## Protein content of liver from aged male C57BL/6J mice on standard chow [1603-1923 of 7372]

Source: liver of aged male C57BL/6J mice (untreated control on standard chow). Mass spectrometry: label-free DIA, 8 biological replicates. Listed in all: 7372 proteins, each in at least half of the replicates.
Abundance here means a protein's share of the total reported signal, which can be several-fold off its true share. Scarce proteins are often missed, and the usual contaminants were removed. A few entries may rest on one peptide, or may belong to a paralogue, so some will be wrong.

Gene	Accession	Abundance (ppm)	Found in
Mydgf	Q9CPT4	54	8/8
Myo1c	Q9WTI7	54	8/8
Agpat3	Q9D517	54	8/8
Eps8l2	Q99K30	54	8/8
Septin9	Q80UG5	54	8/8
Pex14	Q9R0A0	54	8/8
Eif4a3	Q91VC3	54	8/8
Arl6ip5	Q8R5J9	54	8/8
Prkar2a	P12367	54	8/8
Ube2m	P61082	54	8/8
Clic4	Q9QYB1	54	8/8
Pfkl/Pfkp	P12382	54	8/8
Cyp4f3/Cyp4f14	Q99N16	54	8/8
Pacsin2	Q9WVE8	53	8/8
Txndc12	Q9CQU0	53	8/8
Diaph1	O08808	53	8/8
Casp3	P70677	53	8/8
Fam162a	Q9D6U8	53	8/8
Ghitm	Q91VC9	53	8/8
Cyp3a25	O09158	53	8/8
Fermt2	Q8CIB5	53	8/8
C8g	Q8VCG4	53	8/8
Bcl2l13	P59017	53	8/8
Nop56	Q9D6Z1	53	8/8
Micos13	Q8R404	53	8/8
Atg13	Q91YI1	53	7/8
Synj2bp	Q9D6K5	53	8/8
Pafah2	Q8VDG7	53	8/8
Scarb1	Q61009	53	8/8
Psmd8	Q9CX56	53	8/8
Sult1b1	Q9QWG7	53	8/8
Lss	Q8BLN5	53	8/8
Gusb	P12265	53	8/8
Srp14	P16254	53	8/8
Eif3m	Q99JX4	53	8/8
Rbp1	Q00915	53	8/8
Aprt	P08030	53	8/8
Rbm14	Q8C2Q3	52	8/8
Atp6v1e1	P50518	52	8/8
Pacsin3	Q99JB8	52	8/8
Erg28	Q9ERY9	52	8/8
Rab9a	Q9R0M6	52	8/8
Cyp17a1	P27786	52	8/8
Septin2	P42208	52	8/8
Pex11g	Q6P6M5	52	8/8
Spcs1	Q9D958	52	8/8
Mrpl11	Q9CQF0	52	8/8
Mcfd2	Q8K5B2	52	8/8
Cxadr	P97792	52	8/8
Cisd3	B1AR13	52	8/8
Itih1	Q61702	52	8/8
Tagln3/Tagln2	Q9R1Q8	52	6/8
Emb	P21995	52	8/8
Tm9sf3	Q9ET30	51	8/8
Ssb	P32067	51	8/8
Mbl1	P39039	51	8/8
Opa3	Q505D7	51	8/8
Ppp1cb	P62141	51	8/8
S100a9	P31725	51	8/8
Syne3	Q4FZC9	51	8/8
Abcf1	Q6P542	51	8/8
Sgta	Q8BJU0	51	8/8
Pfkfb1	P70266	51	8/8
Fam210b	Q9D8B6	51	8/8
Creg1	O88668	51	8/8
Anp32b	Q9EST5	51	8/8
Arpc1a	Q9R0Q6	51	8/8
Nap1l1/Nap1l4	P28656	51	8/8
Krt19/Krt15/Krt14/…	P19001	51	8/8
Flad1	Q8R123	51	8/8
Eif4g2	Q62448	51	8/8
Arpc5l	Q9D898	51	8/8
Tmem126a	Q9D8Y1	51	8/8
Eefsec	Q9JHW4	51	8/8
Agmo	Q8BS35	51	8/8
Ebpl	Q9D0P0	51	8/8
Psmd5	Q8BJY1	51	8/8
Fitm2	P59266	51	8/8
Slc26a1	P58735	51	8/8
Uchl5	Q9WUP7	51	8/8
Srsf6	Q3TWW8	51	8/8
Clpx	Q9JHS4	50	8/8
Anxa11	P97384	50	8/8
Opa1	P58281	50	8/8
Lmnb2	P21619	50	8/8
Rplp1	P47955	50	7/8
Prpf19	Q99KP6	50	8/8
Bola1	Q9D8S9	50	8/8
Ndufa1	O35683	50	7/8
Cyp4a10	O88833	50	8/8
Dnah12	Q3V0Q1	50	8/8
Pdap1	Q3UHX2	50	8/8
Ca1	P13634	50	8/8
Prph/Vim	P15331	50	8/8
Arl8b	Q9CQW2	50	8/8
Pir	Q9D711	49	8/8
Arfgap2	Q99K28	49	8/8
P06330	P06330	49	8/8
Ptrh2	Q8R2Y8	49	8/8
Rab21	P35282	49	8/8
Pias4	Q9JM05	49	8/8
Pdcd6	P12815	49	8/8
Dnm1l	Q8K1M6	49	8/8
Erh	P84089	49	8/8
Vamp8	O70404	49	8/8
Tram1	Q91V04	49	8/8
Tagln	P37804	49	8/8
Exoc5	Q3TPX4	49	8/8
Hdac1/Hdac2	O09106	49	8/8
Acsf3	Q3URE1	49	8/8
Actr1b	Q8R5C5	49	8/8
Gda	Q9R111	49	8/8
Cryzl2	Q3UNZ8	49	8/8
Pcyox1	Q9CQF9	49	8/8
Tsfm	Q9CZR8	48	8/8
Tpm4	Q6IRU2	48	8/8
FAM120A	Q6A0A9	48	8/8
Wars1	P32921	48	8/8
Abcg2	Q7TMS5	48	8/8
Th	P24529	48	6/8
Nmi	O35309	48	8/8
Adss1	P28650	48	8/8
Cldn3	Q9Z0G9	48	8/8
Farsa	Q8C0C7	48	8/8
Tmem97	Q8VD00	48	8/8
Cdc37	Q61081	48	8/8
Nedd8	P29595	48	8/8
Zmpste24	Q80W54	48	8/8
Hsph1	Q61699	48	8/8
Cops8	Q8VBV7	48	8/8
Slc6a13	P31649	47	8/8
Actn2	Q9JI91	47	5/8
Pafah1b2	Q61206	47	8/8
Edf1	Q9JMG1	47	8/8
Csde1	Q91W50	47	8/8
Kpna4/Kpna3	O35343	47	8/8
Gnai1/Gnai2/Gnai3	B2RSH2	47	8/8
Top1	Q04750	47	8/8
Lsr	Q99KG5	47	8/8
Pgm3	Q9CYR6	47	8/8
Creld2	Q9CYA0	47	8/8
Des	P31001	47	8/8
Tmem256	Q5F285	47	8/8
Erlin2/Erlin1	Q8BFZ9	47	8/8
Ptpa	P58389	47	8/8
Cdo1	P60334	47	8/8
U2af1	Q9D883	47	8/8
U2af2	P26369	47	8/8
Clint1	Q99KN9	47	8/8
Srp54	P14576	46	8/8
Mien1	Q9CQ86	46	8/8
Hspb1	P14602	46	8/8
Htatip2	Q9Z2G9	46	8/8
Myl3	P09542	46	7/8
Gba1	P17439	46	8/8
Hspa4l/Hspa4/Hsph1	P48722	46	8/8
F2	P19221	46	8/8
Get3	O54984	46	8/8
Usp9x	P70398	46	8/8
Lhpp	Q9D7I5	46	8/8
Srrm2	Q8BTI8	46	8/8
Tsn	Q62348	45	8/8
Dhrs7	Q9CXR1	45	8/8
Pgghg	Q8BP56	45	8/8
Npepl1	Q6NSR8	45	8/8
Ctnnb1	Q02248	45	8/8
Prpf39	Q8K2Z2	45	8/8
Lyplal1	Q3UFF7	45	8/8
Sephs1	Q8BH69	45	8/8
Pmvk	Q9D1G2	45	8/8
Clec4f	P70194	45	8/8
Cnbp	P53996	45	8/8
Abcb7	Q61102	45	8/8
Dpm1	O70152	45	8/8
Gimap4	Q99JY3	45	8/8
Mesd	Q9ERE7	45	8/8
Emc6	Q9CQW0	45	8/8
Gps1	Q99LD4	45	8/8
Pfkfb2/Pfkfb1/Pfkfb4	P70265	45	8/8
Rsl1d1	Q8BVY0	45	8/8
Mia2	Q91ZV0	45	8/8
Mocs3	A2BDX3	44	8/8
Dnajc11	Q5U458	44	8/8
Dnm2	P39054	44	8/8
Znf207	Q9JMD0	44	8/8
Srpra	Q9DBG7	44	8/8
Slc31a1	Q8K211	44	7/8
Upf1	Q9EPU0	44	8/8
Faf2	Q3TDN2	44	8/8
Pld3	O35405	44	8/8
Nudt21	Q9CQF3	44	8/8
Alg5	Q9DB25	44	8/8
Atp5if1	O35143	44	8/8
Magt1	Q9CQY5	44	8/8
Selenot	P62342	44	8/8
Coq7	P97478	44	8/8
Clptm1	Q8VBZ3	44	8/8
Dcaf11	Q91VU6	44	8/8
Ehd1	Q9WVK4	44	8/8
Acot7	Q91V12	44	8/8
Alyref	O08583	44	8/8
Tor1aip2	Q8BYU6	44	8/8
Ehd4/Ehd3	Q9EQP2	44	8/8
Fxn	O35943	44	8/8
Wbp2	P97765	43	8/8
Tmem38b	Q9DAV9	43	8/8
Snrpe	P62305	43	8/8
Elovl2	Q9JLJ4	43	8/8
Mrpl50	Q8VDT9	43	8/8
Sdf2l1	Q9ESP1	43	8/8
Abcc6	Q9R1S7	43	8/8
Ttn	A2ASS6	43	8/8
Eif5b	Q05D44	43	8/8
Bub3	Q9WVA3	43	8/8
Cnn2/Cnn3	Q08093	43	8/8
Yap1	P46938	43	8/8
Gng12	Q9DAS9	43	8/8
Otub1	Q7TQI3	43	8/8
Rbm8a	Q9CWZ3	43	8/8
Alcam	Q61490	43	8/8
Sh3bgrl2	Q8BG73	43	8/8
Ubfd1	Q78JW9	43	8/8
C4b	P01029	43	8/8
Atp1b3	P97370	43	8/8
Htra2	Q9JIY5	43	8/8
Rras/Rras2	P10833	43	8/8
Phyhd1	Q9DB26	43	8/8
Emc4	Q9CZX9	43	8/8
Apoa4	P06728	43	8/8
Mtch1	Q791T5	42	8/8
Emc3	Q99KI3	42	8/8
Jup	Q02257	42	8/8
Tmem214	Q8BM55	42	8/8
Slc25a45	Q8CFJ7	42	8/8
Abcb10	Q9JI39	42	8/8
Hsd17b7	O88736	42	8/8
Cd36	Q08857	42	8/8
Sugct	Q7TNE1	42	8/8
Dhx15	O35286	42	8/8
Mgst3	Q9CPU4	42	8/8
Epb41l2	O70318	42	8/8
Cfh	P06909	42	8/8
Tspo	P50637	42	8/8
Gas2	P11862	42	8/8
Ifitm3	Q9CQW9	42	8/8
Adam10	O35598	42	8/8
Poldip2	Q91VA6	42	8/8
Zzef1	Q5SSH7	42	8/8
Smarcc2	Q6PDG5	42	8/8
Pmpca	Q9DC61	42	8/8
Atp6v0c	P63082	42	8/8
Necap1	Q9CR95	41	8/8
Tmx1	Q8VBT0	41	8/8
Osbpl1a	Q91XL9	41	8/8
Syngr2	O55101	41	8/8
Dync1i2	O88487	41	8/8
Xpnpep3	B7ZMP1	41	8/8
Elovl5	Q8BHI7	41	8/8
Abcb4	P21440	41	8/8
Mcee	Q9D1I5	41	8/8
Pals2	Q9JLB0	41	8/8
Akap1	O08715	41	8/8
Stard5	Q9EPQ7	41	8/8
Cyp8b1	O88962	41	8/8
Chmp4b	Q9D8B3	41	8/8
Zbtb8os	Q505B7	41	8/8
Snx9	Q91VH2	41	8/8
Memo1	Q91VH6	41	8/8
Ilk	O55222	41	8/8
Crk	Q64010	41	8/8
Dynll1/Dynll2	P63168	41	8/8
Nfs1	Q9Z1J3	41	8/8
Tm9sf2	P58021	41	8/8
Ap1m1/Ap1m2	P35585	41	8/8
Cmah	Q61419	41	8/8
Sorbs1	Q62417	41	8/8
Tapbp	Q9R233	41	8/8
Mrpl22	Q8BU88	41	8/8
Nqo1	Q64669	41	8/8
Timm17b	Q9Z0V7	41	8/8
Denr	Q9CQJ6	40	8/8
Acsl4	Q9QUJ7	40	8/8
Mix23	Q8R3Q6	40	8/8
Chpt1	Q8C025	40	8/8
Sdsl	Q8R238	40	8/8
Lrpap1	P55302	40	8/8
Mtx2	O88441	40	8/8
Ist1	Q9CX00	40	8/8
Oxnad1	Q8VE38	40	8/8
Tmod3	Q9JHJ0	40	8/8
Oxsr1	Q6P9R2	40	8/8
Cd82	P40237	40	8/8
Cd47	Q61735	40	8/8
Banf1	O54962	40	8/8
Ada	P03958	40	8/8
Ifi35	Q9D8C4	40	8/8
Stat3	P42227	40	8/8
Mrpl37	Q921S7	40	8/8
Tnpo1	Q8BFY9	40	8/8
Capn2	O08529	40	8/8
Pex5	O09012	40	8/8
Ruvbl1	P60122	40	8/8
Mdp1	Q9D967	40	8/8
Adsl	P54822	40	8/8
Crip1	P63254	40	8/8
Gspt2/Gspt1	Q149F3	40	7/8
Lin7c/Lin7a	O88952	40	8/8
Afdn	Q9QZQ1	40	8/8
Atg7	Q9D906	40	8/8
Nras/Kras	P08556	40	8/8
Coq3	Q8BMS4	40	8/8
Cyp2c55	Q9D816	39	8/8
Acnat1/Acnat2	A2AKK5	39	8/8
Plbd1	Q8VCI0	39	8/8
Cryl1	Q99KP3	39	8/8
Gna13	P27601	39	8/8
Pepd	Q11136	39	8/8
Scrn3	Q3TMH2	39	8/8
Tpm2	P58774	39	8/8
Dek	Q7TNV0	39	8/8
Sirt5	Q8K2C6	39	8/8